**Nuclear pore glycoprotein p62 (NUP62), Bos taurus**

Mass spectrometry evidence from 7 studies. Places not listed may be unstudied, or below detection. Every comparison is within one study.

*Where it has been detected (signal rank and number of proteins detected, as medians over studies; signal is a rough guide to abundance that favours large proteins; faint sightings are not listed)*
* blastocyst	#1200 of 2200 (2 studies, 1000 to 1400)
* sperm	#1200 of 2100 (2 studies, 1200 to 1300)
* rumen epithelium	#1800 of 3000 (1 study)

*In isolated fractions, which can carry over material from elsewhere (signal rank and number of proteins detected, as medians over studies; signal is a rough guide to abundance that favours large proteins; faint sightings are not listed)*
* oviduct, decellularized extracellular matrix	#730 of 2500 (1 study)

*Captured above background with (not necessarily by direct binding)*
* immunoprecipitates from bovine testis; anti-alpha4s pull-down vs OX8 control antibody pull-down: 14x (n=4)